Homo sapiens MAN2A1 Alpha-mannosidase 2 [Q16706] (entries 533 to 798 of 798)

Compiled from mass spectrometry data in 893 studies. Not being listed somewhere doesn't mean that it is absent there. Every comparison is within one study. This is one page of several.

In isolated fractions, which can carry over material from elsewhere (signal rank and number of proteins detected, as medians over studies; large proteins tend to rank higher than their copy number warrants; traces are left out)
CD14+ monocytes, cell surface	no. 120 of 500 (1 study)
colorectal cancer cell lines, culture medium	no. 340 of 4100 (1 study)
PC-3 cells, membranes	no. 380 of 4600 (1 study)
H1975 cells, culture medium	no. 180 of 920 (2 studies, 110 to 240)
myoblasts, membranes	no. 330 of 3000 (1 study)
HCC4006 cells, culture medium	no. 180 of 850 (1 study)
fibroblasts, organelles	no. 500 of 6700 (1 study)
lung cancer cell lines, culture medium	no. 410 of 4100 (1 study)
fibroblasts, organelles (Homo sapiens with Murine respirovirus)	no. 550 of 6700 (1 study)
myotubes, culture medium	no. 340 of 2500 (1 study)
colorectal cancer organoids, culture medium	no. 420 of 3700 (1 study)
HBEC34-KT cells, culture medium	no. 500 of 5000 (1 study)
Man-13 embryonic stem cells, culture medium	no. 340 of 2300 (1 study)
HS-5 cells, culture medium	no. 310 of 1900 (1 study)
HEK293 cells, culture medium	no. 310 of 1900 (2 studies, 44 to 580)
keratinocytes, culture medium	no. 290 of 1600 (1 study)
metastatic melanoma tissue, extracellular vesicles	no. 580 of 6000 (1 study)
platelets, secretome	no. 330 of 1900 (1 study)
iPSC-derived astrocytes, culture medium	no. 430 of 3100 (1 study)
LS1034 cells, culture medium	no. 590 of 5700 (1 study)
rhabdomyosarcoma cells, membranes	no. 540 of 4500 (1 study)
ARPE-19 cells, early endosomes	no. 420 of 2600 (1 study)
adipocytes, culture medium	no. 340 of 1600 (1 study)
Caco-2 cells, culture medium	no. 400 of 2200 (1 study)
blood plasma, depleted of abundant proteins	no. 370 of 1900 (4 studies, 190 to 630)
PNT2 cells, membranes	no. 490 of 3000 (1 study)
HepG2 cells, mitochondria	no. 370 of 1700 (1 study)
trophectoderm stem cells, nanovesicles	no. 410 of 2100 (1 study)
glioblastoma cells, mitochondria-associated membranes	no. 780 of 7500 (1 study)
pancreatic stellate cells, culture medium	no. 310 of 1100 (1 study)
nasal epithelial cells, mucus	no. 590 of 4000 (1 study)
induced pluripotent stem cells, culture medium	no. 380 of 1600 (1 study)
SK-N-AS cells, plasma membrane	no. 640 of 4400 (1 study)
H1703 cells, culture medium	no. 320 of 1100 (1 study)
RKO cells, culture medium	no. 460 of 2200 (1 study)
Huh7 cells, nucleus	no. 650 of 4200 (1 study)
PC-3 cells, extracellular vesicles	no. 600 of 3600 (1 study)
IMR-90 cells, lysosomes	no. 370 of 1300 (1 study)
fibroblasts, culture medium	no. 370 of 1300 (1 study)
lung, extracellular vesicles	no. 440 of 1800 (1 study)
ARPE-19 cells, late endosomes	no. 510 of 2400 (1 study)
MCF-7 cells, extracellular vesicles	no. 460 of 2000 (1 study)
AMO-1 cells, cell surface	no. 560 of 2800 (2 studies, 530 to 580)
bronchial epithelial cells, mucus	no. 660 of 4000 (1 study)
Huh7 cells, cytoplasm	no. 830 of 5700 (1 study)
foreskin fibroblasts, nucleus	no. 740 of 4500 (1 study)
U2OS cells, mitochondria	no. 520 of 2100 (1 study)
HCT116 cells, culture medium	no. 560 of 2500 (1 study)
mesenchymal stromal cells, extracellular vesicles	no. 550 of 2200 (1 study)
HF-TERT fibroblasts, cell surface (Homo sapiens with human cytomegalovirus)	no. 480 of 1700 (1 study)
glioblastoma cells, culture medium	no. 570 of 2300 (1 study)
MDA-MB-468 cells, culture medium	no. 600 of 2400 (1 study)
bone marrow mesenchymal stromal cells, culture medium	no. 540 of 1900 (1 study)
SK-BR-3 cells, membranes	no. 620 of 2500 (1 study)
ASC52telo cells, extracellular vesicles	no. 760 of 3700 (1 study)
SUP-B15 cells, cell surface	no. 620 of 2300 (1 study)
HEK293T cells, REEP5-positive ER membrane vesicles	no. 810 of 3700 (1 study)
fibroblasts, mitochondria	no. 670 of 2300 (1 study)
liver, microsomes	no. 860 of 3800 (1 study)
SW480 cells, culture medium	no. 1000 of 5100 (1 study)
urine, extracellular vesicles	no. 770 of 2800 (2 studies, 730 to 810)
P493-6 cells, membranes	no. 800 of 2700 (1 study)
K562 cells, lysosomes	no. 970 of 3700 (1 study)
fibroblasts, nucleus (Homo sapiens with Murine respirovirus)	no. 1500 of 6600 (1 study)
fibroblasts, nucleus	no. 1500 of 6600 (1 study)
HCT116 cells, nucleus	no. 1300 of 4700 (1 study)
iPSC-derived cardiac fibroblast matrix, decellularized extracellular matrix	no. 1500 of 5700 (1 study)
HEK293 cells, mitochondria	no. 1800 of 7000 (2 studies, 1700 to 1900)

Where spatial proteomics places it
Golgi apparatus	U2OS cells, MRC-5 cells, fibroblasts, THP-1 cells, iNeurons, CFBE41o- cells
golgi apparatus	Flp-In 293 cells, U2OS cells, liver, HEK293 cells, SGBS adipocytes, THP-1 cells, CFBE41o- cells

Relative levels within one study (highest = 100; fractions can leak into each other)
biliary tract cancer cell lines 100, thyroid cancer cells 89, pleura cancer cell lines 73, upper aerodigestive tract cancer cell lines 73, down to haematopoietic and lymphoid cancer cell lines 21
BT-549 cells 100, HCC1187 cells 82, HCC1954 cells 79, HCC70 cells 77, down to HCC1569 cells 42
MDA-MB-231 cells 100, SUM185PE cells 91, BT-549 cells 87, HCC2157 cells 68, down to HCC1599 cells 34
hepatocytes 100, hepatic stellate cells 51, liver sinusoidal endothelial cells 32, Kupffer cells 30
HT-29 cells 100, induced pluripotent stem cells 95, RKO cells 35
SUP-B15 cells cell surface 100, SEM cells cell surface 45, TOM-1 cells cell surface 31, BV-173 cells cell surface 24, down to EBV B lymphoblastoid cells cell surface 2
SD-1 cells 100, OCI-AML2 cells 86, THP-1 cells 72, Kasumi-1 cells 68, down to MV4-11 cells 18
RPMI-7951 cells 100, SK-MEL-3 cells 57, SH-4 cells 43, G-361 cells 41, down to SK-MEL-1 cells 31
SU.86.86 cells 100, KYSE-270 cells 55, COR-L24 cells 22, TT cells 17
Caco-2 cells membranes 100, PNT2 cells membranes 36, SK-BR-3 cells membranes 27
fractions of trophectoderm stem cells: nanovesicles 100, whole 45, extracellular vesicles 3
CAL-33 cells 100, SK-N-AS cells 51, HEK293T cells 24, Jurkat cells 24
RPE1 cells 100, U2OS cells 48, HCT116 cells 32, HEK293T cells 19
HuH-6 cells 100, HepG2 cells 76, HuH-1 cells 69, Huh7 cells 64, down to PLC/PRF/5 cells 13
MCF7 cells 100, A431 cells 99, LPS141 cells 96, SK-MEL-2 cells 87, down to K562 cells 18
AsPC-1 cells 100, Panc 10.05 cells 53, HPAC cells 53, MIA PaCa-2 cells 35, down to PANC-1 cells 13
HepG2 cells 100, MCF7 cells 36, U2OS cells 25, GAMG cells 20, down to Jurkat cells 7
Huh-6 cells 100, HepG2 cells 76, HuH-1 cells 69, Huh7 cells 64, down to PLC/PRF/5 cells 13
NCI-H1437 cells culture medium 100, NCI-H1975 cells culture medium 100, NCI-H23 cells culture medium 16
astrocytes 100, GIN28 cells 43, GIN8 cells 23, GIN31 cells 18
astrocytes membranes 100, GIN31 cells membranes 42, GIN8 cells membranes 41, GIN28 cells membranes 41
CaOV3 cells 100, ES-2 cells 59, NIH:OVCAR-3 cells 39, SK-OV-3 cells 35, down to OVSAHO cells 21
NOMO-1 cells 100, MOLM-16 cells 78, K562 cells 45
BT-549 cells 100, MDA-MB-231 cells 27, MCF10A cells 5
fractions of HEK293T cells: REEP5-positive ER membrane vesicles 100, microsomes 31, whole 8
fractions of HEK293T cells: SEC61b-positive ER membrane vesicles 100, microsomes 51, whole 34
fractions of MDA-MB-231 cells: motile vesicles 100, large extracellular vesicles 45, blebbisomes 22, small extracellular vesicles 10

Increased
primary B cells isolated from human peripheral blood and cultured | EBV infection (7 days) vs uninfected | 1.3× (n=3)
primary B cells isolated from human peripheral blood and cultured | EBV infection (14 days) vs uninfected | 1.6× (n=3)
primary B cells isolated from human peripheral blood and cultured | EBV infection (28 days) vs uninfected | 1.7× (n=3)
sorted CD14++CD16- classical blood monocytes of adults | ARDS vs healthy control | 7.7× (n=4)
human bone marrow-derived mesenchymal stromal cells expanded in culture | adipogenic differentiation (14 days) vs undifferentiated | 2.1× (n=5)
primary human brain microvascular endothelial cells | paraquat (100 µM, 24 h) vs untreated | 2× (n=3)
human BT-549 breast cancer cells vs human MCF-10A breast epithelial cells | BT-549 triple-negative breast cancer cells vs non-tumorigenic MCF-10A cells | 21× (n=9)
human CHLA-25 Ewing sarcoma cells with doxycycline-inducible EWSR1-ERG shRNA | doxycycline-induced EWSR1-ERG knockdown vs untreated | 1.9× (n=3)
differentiated epithelial cells of human colon organoids grown in vitro vs stem cells of human colon organoids grown in vitro | differentiated cells vs stem cells | 1.6× (n=3)
conditioned medium of human DiFi colorectal cancer cells | 3D bioreactor vs 2D plate culture, exomeres | 4.2× (n=3)
human EW-1 Ewing sarcoma cells with doxycycline-inducible EWSR1-FLI1 shRNA | doxycycline-induced EWSR1-FLI1 knockdown vs untreated | 1.7× (n=3)
human EW-22 Ewing sarcoma cells with doxycycline-inducible EWSR1-FLI1 shRNA | doxycycline-induced EWSR1-FLI1 knockdown vs untreated | 1.6× (n=3)
human EW-3 Ewing sarcoma cells with doxycycline-inducible EWSR1-ERG shRNA | doxycycline-induced EWSR1-ERG knockdown vs untreated | 1.7× (n=3)
human EW-7 Ewing sarcoma cells with doxycycline-inducible EWSR1-FLI1 shRNA | doxycycline-induced EWSR1-FLI1 knockdown vs untreated | 1.6× (n=3)
human induced pluripotent stem cells undergoing hepatogenic differentiation | day 12 of HC3X differentiation vs day 0 undifferentiated | 2× (n=4)
human induced pluripotent stem cells undergoing hepatogenic differentiation | day 20 of HC3X differentiation vs day 0 undifferentiated | 1.7× (n=4)
human HL-60 acute myeloid leukemia cells | venetoclax-azacitidine resistant subline vs parental | 1.7× (n=4)
human HMC3 microglial cells | Torin2 (24 h) vs DMSO | 1.6× (n=3)
human HT-1080 fibrosarcoma cells | RSL3 vs vehicle (DMSO) | 1.3× (n=3)
human HT-1080 cells | PSTK knockout vs wild type | 1.8× (n=5)
proliferative early-passage human IMR90 lung fibroblasts | Inflachromene (5 days) vs untreated | 2.2× (n=3)
induced hepatocytes differentiated from human iPSCs in culture vs human induced pluripotent stem cells | induced hepatocytes vs iPSCs, both control | 1.8× (n=5)
human H9 embryonic stem cell-derived induced neurons at day 20 of differentiation | ATG12 knockout vs wild type | 1.5× (n=4)
macrophages differentiated from human induced pluripotent stem cells | IL-4 (48 h) vs untreated | 4.4× (n=3)
human Ff-I01 iPSCs differentiated into hepatocyte-like cells in 2D culture | day 9 of differentiation vs day 0 iPSCs | 1.3× (n=3)
human Ff-I01 iPSCs differentiated into hepatocyte-like cells in 2D culture | day 11 of differentiation vs day 0 iPSCs | 2.3× (n=3)
human Ff-I01 iPSCs differentiated into hepatocyte-like cells in 2D culture | day 13 of differentiation vs day 0 iPSCs | 3.5× (n=3)
human Ff-I01 iPSCs differentiated into hepatocyte-like cells in 2D culture | day 17 of differentiation vs day 0 iPSCs | 6.3× (n=2)
human Ff-I01 iPSCs differentiated into hepatocyte-like cells in 2D culture | day 21 of differentiation vs day 0 iPSCs | 5× (n=3)
human jejunal enteroids derived from adult stem cells | basal-out suspension culture vs Matrigel culture, both in differentiation medium for 6 days | 2× (n=4)
human jejunal enteroids derived from adult stem cells | apical-out suspension culture vs Matrigel culture, both in differentiation medium for 6 days | 1.8× (n=4)
human K029A melanoma cells | chronic BRAF-inhibitor resistant vs parental, both DMSO-treated | 1.4× (n=3)
liver tissue from patients with hepatocellular carcinoma | hepatocellular carcinoma tumor vs adjacent non-tumor tissue | 2× (n=124)
liver tissue of hepatocellular carcinoma patients | hepatocellular carcinoma tumor vs matched adjacent non-tumor tissue | 1.8× (n=8)
immune cell-depleted cell pellets (tumor, hepatocyte and stromal cells) from liver tissue of patients with hepatocellular carcinoma | hepatocellular carcinoma tumor vs adjacent non-tumorous liver | 1.5× (n=29)
human LNCaP cells grown in charcoal-stripped serum medium | 10 nM R1881 vs ethanol vehicle | 1.6× (n=3)
human LNCaP cells | compound T (48 h) vs DMSO | 2.1× (n=3)
lung tissue of non-small cell lung cancer patients | lung tumor vs normal tumor-adjacent tissue | 1.6× (n=25)
membrane proteins from human lung adenocarcinoma cell lines | CL1-5 cell line vs CL1-0 cell line | 2.7× (n=3)
human MCF10A cells | TGF-β1 (10 days) vs untreated | 1.3× (n=2)
human MDA-MB-231 breast cancer cells | palbociclib (7 days) vs DMSO, in serum-containing medium | 1.4× (n=2)
human MDA-MB-231 breast cancer cells | palbociclib (7 days) vs DMSO, serum-free medium for the last 24 h | 1.4× (n=3)
human MDA-MB-231 breast cancer cells | actinomycin D (18 h) vs untreated | 1.6× (n=5)
human MDA-MB-231 breast cancer cells vs human MCF-10A breast epithelial cells | MDA-MB-231 triple-negative breast cancer cells vs non-tumorigenic MCF-10A cells | 5.6× (n=9)
human MHH-ES-1 Ewing sarcoma cells with doxycycline-inducible EWSR1-FLI1 shRNA | doxycycline-induced EWSR1-FLI1 knockdown vs untreated | 1.8× (n=3)
human MM.1S multiple myeloma cells | E14 (1 µM, 18 h) vs DMSO | 1.8× (n=4)
surface proteins of human monocyte-derived macrophages differentiated in culture from CD14+ blood monocytes | interferon gamma (M1 polarisation) vs M-CSF-only control | 3× (n=2)
surface proteins of human monocyte-derived macrophages differentiated in culture from CD14+ blood monocytes | interleukin-4 (M2a polarisation) vs M-CSF-only control | 3.8× (n=2)
primary human myotubes differentiated in culture from skeletal muscle myoblasts in serum-free medium | IGF1 supplementation vs none, day 8 of differentiation | 1.5× (n=4)
human OMM2.5 uveal melanoma cells expressing Cas9 with a doxycycline-inducible CDS2 sgRNA | doxycycline-induced CDS2 knockout vs DMSO vehicle | 1.4× (n=3)
pancreatic cells differentiated in vitro from human embryonic stem cell line HUES8 | day 59 duct-like organoids vs day 13 pancreatic progenitors | 1.3× (n=3)
human PC3 cells | compound T (48 h) vs DMSO | 1.6× (n=3)
human POE Ewing sarcoma cells with doxycycline-inducible EWSR1-FLI1 shRNA | doxycycline-induced EWSR1-FLI1 knockdown vs untreated | 2.5× (n=3)
laser-microdissected cells from formalin-fixed prostate tissue of a patient with signet ring cell carcinoma | signet ring carcinoma cells vs non-cancerous epithelial cells | 1.8× (n=3)
human RPE1 cells arrested in G1 with palbociclib | palbociclib alone (enlarged) vs palbociclib plus Torin1 for 6 days | 2.2× (n=3)
human RPE1 cells arrested in G1 with palbociclib | enlarged cells vs contact-inhibited cells, both in palbociclib for 6 days | 1.6× (n=3)
skin tape strips from adults with moderate-to-severe atopic dermatitis, abrocitinib arm | abrocitinib 4 weeks vs before treatment, lesional skin | 1.6× (n=11)
human THP-1 monocytic cells | 40 nM bis-HTE-dd-cGAMP for 18 h vs untreated | 1.6× (n=4)
human U-2 OS osteosarcoma cells | CPSF6 knockdown vs non-silencing control, both at 37 °C | 1.9× (n=4)
human U-2 OS osteosarcoma cells | CPSF6 knockdown vs non-silencing control, both at 32 °C | 1.9× (n=4)
human U-2 OS osteosarcoma cells | CPSF6 knockdown vs non-silencing control, both at 39 °C | 2.3× (n=4)
human UM-Chor1 chordoma cells expressing Cas9 | TBXT-inhibiting DARPin D4 vs control DARPin E3_5, both with non-targeting sgRNA | 1.5× (n=3)
human VCaP prostate cancer cells after 2 days in hormone-deprived medium | 1 nM R1881 for 14 h vs DMSO | 1.5× (n=3)
human VCaP prostate cancer cells after 2 days in hormone-deprived medium | 1 nM R1881 for 28 h vs DMSO | 1.6× (n=3)

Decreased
human 22Rv1 prostate cancer cells vs human RWPE-1 benign prostate epithelial cells | 22Rv1 prostate cancer cells vs benign RWPE-1 cells, both in MEM | 2.1× (n=3)
human A549 lung adenocarcinoma cells | dexamethasone (1 µM, 48 h) vs untreated | 1.7× (n=4)
primary human brain astrocytes cultured from healthy cortical tissue | SARS-CoV-2 infection vs mock | 1.5× (n=3)
primary human brain astrocytes cultured from healthy cortical tissue | HIV-1 and SARS-CoV-2 co-infection vs mock | 1.4× (n=3)
human Calu-3 cells | SARS-CoV-2 infection (24 h) vs mock | 1.3× (n=3)
human cerebral organoids derived from stem cells | day 25 vs day 0 of differentiation | 3.2× (n=4)
human cerebral organoids derived from stem cells | day 43 vs day 0 of differentiation | 4.3× (n=4)
human cerebral organoids derived from stem cells | day 70 vs day 0 of differentiation | 4.5× (n=4)
human cerebral organoids derived from stem cells | day 120 vs day 0 of differentiation | 4.2× (n=4)
human neural stem cells differentiated in culture for 14 days vs human neural stem cells in culture | 14 days of differentiation (PBS) vs undifferentiated | 3.5× (n=3)
adipocytes differentiated in culture from stromal vascular fraction cells of human subcutaneous adipose tissue | rosiglitazone vs solvent control | 1.6× (n=7)
embryoid bodies differentiated from human hi12 iPSCs vs human hi12 induced pluripotent stem cells | embryoid bodies vs iPSCs | 1.4× (n=3)
embryoid bodies differentiated from human H9 embryonic stem cells vs human H9 embryonic stem cells | embryoid body differentiation vs undifferentiated stem cells | 1.3× (n=3)
secretome of human fallopian tube secretory epithelial cells expanded in culture from tubal tissue | 5 µM clomiphene citrate (24 h) vs untreated | 1.9× (n=3)
human H460 lung cancer cells | TM9SF2 knockdown vs non-targeting shRNA control | 1.6× (n=3)
human HCC827 lung adenocarcinoma cells | gefitinib-resistant HCC827/GR vs parental HCC827 | 1.6× (n=3)
human Flp-In T-REx HEK293 cells inducibly expressing V5-FLAG-tagged GCase or empty vector | L444P GCase overexpression vs empty vector | 1.4× (n=2)
human HEK293 wild-type cells | hypoxia (1% O2, 1 week) vs normoxia (21% O2) | 1.6× (n=3)
human HEK293T cells | chronic heat stress 39 °C for 1 day vs 37 °C, wild type | 1.5× (n=3)
hepatic progenitor cells (day 9 of differentiation) derived from human embryonic stem cells | HNF4A SUMO consensus motif mutant (K365R, D367A) vs wild type, at day 9 | 1.8× (n=4)
immature hepatocytes (day 16 of differentiation) derived from human embryonic stem cells | HNF4A DNA-binding domain deletion vs wild type, at day 16 | 2.2× (n=4)
human HFE145 gastric epithelial cells | IQGAP1 knockout vs parental | 2× (n=4)
human HT-29 colorectal adenocarcinoma cells | 25 µM mitragynine (24 h) vs DMSO vehicle | 2.2× (n=5)
human HT-29 colorectal adenocarcinoma cells | 50 µM mitragynine (24 h) vs DMSO vehicle | 2.1× (n=5)
human hiPSC-derived Ngn2-induced neurons vs human hiPSCs | Ngn2-induced neurons (18 days) vs hiPSCs | 2.2× (n=2)
H9 human embryonic stem cells differentiating into induced neurons by NGN2 induction | day 2 vs day 0 of neuronal differentiation | 1.5× (n=2)
H9 human embryonic stem cells differentiating into induced neurons by NGN2 induction | day 4 vs day 0 of neuronal differentiation | 2.9× (n=2)
H9 human embryonic stem cells differentiating into induced neurons by NGN2 induction | day 6 vs day 0 of neuronal differentiation | 4× (n=2)
H9 human embryonic stem cells differentiating into induced neurons by NGN2 induction | day 8 vs day 0 of neuronal differentiation | 5.5× (n=2); this study has 2 more such comparisons
human iPSC-derived NGN2-induced glial-free excitatory neurons (igNeurons) differentiated from iPSCs | 9 days of differentiation vs undifferentiated iPSCs | 1.9× (n=3)
human iPSC-derived NGN2-induced glial-free excitatory neurons (igNeurons) differentiated from iPSCs | day 15 vs day 9 of differentiation | 2.4× (n=3)
human iPSC-derived NGN2-induced glial-free excitatory neurons (igNeurons) differentiated from iPSCs | day 40 neurons vs undifferentiated iPSCs | quantified only in iPSC day 0 (n=3)
human iPSC-derived cells carrying doxycycline-inducible NGN2, cultured feeder-free | day 7 of neuronal induction vs undifferentiated iPSCs | 6.7× (n=3)
human iPSC-derived cells carrying doxycycline-inducible NGN2, cultured feeder-free | day 14 of neuronal induction vs undifferentiated iPSCs | 6.7× (n=3)
human iPSC-derived cardiomyocytes | day 60 vs day 5 of maturation, wild type | 6.2× (n=3)
macrophages differentiated from human induced pluripotent stem cells | IFNγ plus LPS vs IL-4 (48 h) | 3.4× (n=3)
human KOLF2.1J iPSCs differentiated into neurons in culture | day 3 of neuronal differentiation vs undifferentiated iPSCs | 2.1× (n=5)
human KOLF2.1J iPSCs differentiated into neurons in culture | day 7 of neuronal differentiation vs undifferentiated iPSCs | 2.3× (n=5)
human KOLF2.1J iPSCs differentiated into neurons in culture | day 10 of neuronal differentiation vs undifferentiated iPSCs | 4.6× (n=5)
human KOLF2.1J iPSCs differentiated into neurons in culture | day 14 of neuronal differentiation vs undifferentiated iPSCs | 7.1× (n=5); this study has 2 more such comparisons
human NGN3-inducible iPSC-derived neurons (NGN3m line) differentiated in culture | day 5 vs day 0 of doxycycline-induced NGN3 differentiation | 2.5× (n=3)
immortalized human KM155C25 skeletal muscle satellite cells | differentiation day 1 (24 h) vs proliferating myoblasts (day -1) | 1.3× (n=3)
immortalized human KM155C25 skeletal muscle satellite cells | differentiation day 2 (48 h) vs proliferating myoblasts (day -1) | 1.3× (n=3)
human LNCaP prostate cancer cells vs human RWPE-1 benign prostate epithelial cells | LNCaP prostate cancer cells vs benign RWPE-1 cells, both in MEM | 1.7× (n=3)
human MDA-MB-231 breast cancer cells | CD44 siRNA knockdown vs control | 1.4× (n=3)
Mel-167 circulating melanoma tumor cell line with doxycycline-inducible CTTN shRNA | doxycycline-induced CTTN knockdown vs uninduced | 1.8× (n=3)
monocyte-derived myeloid cells from healthy human blood donors | CAF-induced MDSC vs immature dendritic cells | 2.5× (n=3)
3D neural stem cell spheroids derived from human SBAD2 iPSCs by neural induction vs human SBAD2 induced pluripotent stem cells | day 21 neural stem cells vs day 0 iPSCs | quantified only in hiPSC D0 (n=5)
human OCI-Ly8 diffuse large B cell lymphoma cells | DOT1L inhibitor plus EZH2 inhibitor vs DMSO | 1.5× (n=4)
formalin-fixed paraffin-embedded pancreas tissue from people | pancreatoblastoma vs normal | 2× (n=9)
formalin-fixed paraffin-embedded pancreas tissue from people | pancreatic ductal adenocarcinoma vs normal | 2.1× (n=9)
human PaTu-8902 pancreatic cancer cells | 5 uM brequinar (7 days) vs DMSO | 1.3× (n=3)
human PC3 prostate cancer cells vs human RWPE-1 benign prostate epithelial cells | PC3 prostate cancer cells vs benign RWPE-1 cells, both in MEM | 2× (n=3)
human RD embryonal rhabdomyosarcoma cells | STAU1 knockdown vs control | 1.9× (n=3)
human ReNcell neural stem cells differentiated into neurons | day 3 vs day 0 of neuronal induction, 2D culture | 1.3× (n=2)
human ReNcell neural stem cells differentiated into neurons | day 8 vs day 0 of neuronal induction, 2D culture | 2× (n=2)
human ReNcell neural stem cells differentiated into neurons | day 18 vs day 0 of neuronal induction, 2D culture | 1.8× (n=2)
human ReNcell neural stem cells differentiated into neurons | day 3 vs day 0 of neuronal induction, 3D culture | 1.6× (n=2)
human induced pluripotent stem cell-derived retinal pigment epithelium monolayers | 48 h after enzymatic dissociation vs undissociated monolayer | 1.4× (n=3)
human RWPE-1 benign prostate epithelial cells | KSFM vs MEM culture medium in RWPE-1 cells | 1.6× (n=3)
human pluripotent stem cells differentiating into cerebral organoids | 4 days vs 0 min of differentiation | 1.3× (n=4)
human pluripotent stem cells differentiating into cerebral organoids | 8 days vs 0 min of differentiation | 1.6× (n=4)
postoperative abdominal drain fluid from patients after pancreatic surgery | postoperative leakage vs no leakage, day 3 after surgery | 1.7× (n=14)
chromatin fraction of human U2OS cells | H2O2 (20 min) vs untreated | 1.6× (n=4)
chromatin fraction of human U2OS cells | H2O2 (60 min) vs untreated | 1.8× (n=4)
primary human umbilical vein endothelial cells (HUVEC) | 1 mM glyoxal (48 h) vs untreated | 2.2× (n=4)

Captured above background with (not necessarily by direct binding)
anti-FLAG pull-downs from human 293FT cells | FLAG-SPSB1 pull-down vs empty vector pull-down | 10× (n=4)
co-immunoprecipitations from human A549-ACE2 cells | anti-SND1 pull-down vs IgG, SARS-CoV-2 infected cells | 2.3× (n=2)
neutravidin pull-downs of clicked probe-labeled proteins from human epithelial cancer cells | x-alk-TA probe with UV vs without UV | 5.8× (n=4)
lysosome immunoprecipitations from human 293T cells expressing tagged TMEM192 | TMEM192-3xHA vs TMEM192-2xFLAG IP, in parental cells | 13× (n=4)
lysosome immunoprecipitations from human 293T cells expressing tagged TMEM192 | TMEM192-3xHA vs TMEM192-2xFLAG IP, in TECPR2 mutant cells | 6.4× (n=4)
culture medium of human 293T cells | biotinylated glycoproteins vs non-biotinylated background, parental cells | 2.8× (n=4)
streptavidin pull-downs of newly synthesized extracellular matrix proteins from human NCI-H358 lung carcinoma cells grown in decellularized rat lung scaffolds | Ac4GalNAz-labelled pull-down vs vehicle (DMSO) pull-down | quantified only in scaffold Ac4GalNAz (n=3)
streptavidin-enriched proteins from human SJSA-1 cells photo-crosslinked with clickable probes | probe 2 vs Navtemadlin alone without probe | quantified only in Probe 2 (n=4)
biotin-azide Neutravidin pull-downs of photo-crosslinked probe-labelled proteins from human SJSA-1 cells | OB-b3 probe (1 µM) vs null probe (20 µM) | quantified only in OB-b3 probe (n=4)
biotin-azide Neutravidin pull-downs of photo-crosslinked probe-labelled proteins from human SJSA-1 cells | OP-1 probe (10 µM) vs null probe (20 µM) | quantified only in OP-1 probe (n=4)
biotin-azide Neutravidin pull-downs of photo-crosslinked probe-labelled proteins from human SJSA-1 cells | PP-2 probe (5 µM) vs null probe (20 µM) | quantified only in PP-2 probe (n=4)
biotin-neutravidin enrichments of photo-crosslinked, clicked proteins from human SJSA-1 osteosarcoma cells | probe PP-2 vs parent compound without probe | quantified only in probe (n=4)

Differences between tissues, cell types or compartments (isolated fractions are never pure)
Homo sapiens A549 cells | late vs early endosomes, infected without amphotericin B | 3.6× lower (n=3)
Homo sapiens | cancer-associated fibroblasts vs cancer cell lines | 2.4× higher (n=3)
Homo sapiens CD4+ T cells | membrane/organelle fraction vs cytosol, resting cells | 4.8× higher (n=3)
cortical brain tissue of healthy adult humans | isolated cerebral vessels vs bulk cortical tissue | 2.6× higher (n=4)
conditioned medium of human DiFi colorectal cancer cells | exomeres vs extracellular vesicle pellet, 3D culture | quantified only in Exomere 3D (n=3)
conditioned medium of human DiFi colorectal cancer cells | supermeres vs extracellular vesicle pellet, 3D culture | quantified only in Supermere 3D (n=3)
Homo sapiens | fibroblasts vs embryonic stem cells | 2.2× lower (n=3)
Homo sapiens foreskin fibroblasts | nuclear vs cytoplasmic fraction, mock-infected | 6.9× higher (n=3)
Homo sapiens | immortalized HCMEC/D3 cells vs primary HBMVEC | 2.1× lower (n=3)
Homo sapiens HEK293F cells | nuclear fraction vs cytoplasmic fraction | 6.4× higher (n=4)
human HEK293T cells expressing cleavable epitope-tagged REEP5 | microsomes vs cell lysate | 3.5× higher (n=3)
Homo sapiens | HepG2 cells vs PH5CH hepatocytes | 4.1× higher (n=3)
Homo sapiens | Huh-7 Lunet hepatoma cells vs HEK293 cells | quantified only in Huh-7 Lunet (n=4)
Homo sapiens | hiPS cells vs HEK293 cells, both carrying inducible KRAB-dCas9 | 5.2× higher (n=3)
Homo sapiens | KURAMOCHI vs NIHOVCAR3 cells | 2.6× lower (n=6)
Homo sapiens | KURAMOCHI vs CAOV3 cells | 6.8× lower (n=6)
Homo sapiens | liver sinusoidal endothelial cells vs hepatocytes | 3.1× lower (n=3)
extracellular vesicles from human MDA-MB-231 breast cancer cells | MoVes vs small EVs | 10× higher (n=3)
Homo sapiens | RKO cells vs iPSCs | 2.7× lower (n=3)
Homo sapiens | SCC-25 cells vs HSC-6 cells | 3.5× higher (n=3)
Homo sapiens trophectoderm stem cells | extracellular vesicles vs whole cell lysate | 14× lower (n=6)

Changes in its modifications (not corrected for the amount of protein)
S80 phosphorylation (Q16706): human pluripotent stem cells differentiating into cerebral organoids | 4 days vs 0 min of differentiation | 2.4× lower (n=4)
S80 phosphorylation (Q16706): human pluripotent stem cells differentiating into cerebral organoids | 8 days vs 0 min of differentiation | 2.3× lower (n=4)
S82 phosphorylation (Q16706): human RPE-1 retinal pigment epithelial cells | kinase-dead DYRK1A(K188R)-SFB vs wild-type DYRK1A-SFB overexpression | 1.6× higher (n=4)
S82 phosphorylation (Q16706): human pluripotent stem cells differentiating into cerebral organoids | 1 day vs 0 min of differentiation | 1.5× lower (n=4)
S82 phosphorylation (Q16706): human pluripotent stem cells differentiating into cerebral organoids | 4 days vs 0 min of differentiation | 2.6× lower (n=4)
S82 phosphorylation (Q16706): human pluripotent stem cells differentiating into cerebral organoids | 8 days vs 0 min of differentiation | 2.4× lower (n=4)